Drosophila melanogaster aux, Auxilin, isoform A [Q9VMY8]

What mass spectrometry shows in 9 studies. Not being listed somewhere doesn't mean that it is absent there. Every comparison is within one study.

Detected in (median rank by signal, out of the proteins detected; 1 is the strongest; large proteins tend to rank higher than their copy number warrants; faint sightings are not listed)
S2R+ cells; #1100 of 4200 (1 study)
larva; #2700 of 5000 (1 study)
head; #3500 of 6200 (2 studies, 2700 to 4200)
prepupa; #3800 of 6900 (1 study)
testis; #3500 of 5700 (1 study)

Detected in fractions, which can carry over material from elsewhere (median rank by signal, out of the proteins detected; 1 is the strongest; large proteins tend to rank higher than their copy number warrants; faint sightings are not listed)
S2 cells, lipid droplets; #930 of 4100 (1 study)

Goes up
P. entomophila infection (16 h) vs uninfected, in dissected guts of adult male Drosophila melanogaster: 1.6× (n=5)
P. entomophila infection (16 h) vs uninfected, in dissected guts of adult female Drosophila melanogaster: 1.5× (n=5)

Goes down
Fl(2)d knockdown vs lacZ control knockdown, in Drosophila S2R+ cells: 1.8× (n=4)

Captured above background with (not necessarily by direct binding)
cytosolic V5-TurboID vs lacZ without TurboID, in NeutrAvidin pull-downs of biotinylated proteins from fat body of Drosophila melanogaster larvae 6 h after wing imaginal disc ablation: quantified only in cytosolic V5-TurboID (n=3)
MIM-Emerald pull-down vs yw control pull-down, in anti-GFP pull-downs from salivary glands of third instar Drosophila melanogaster larvae: 4.4× (n=4)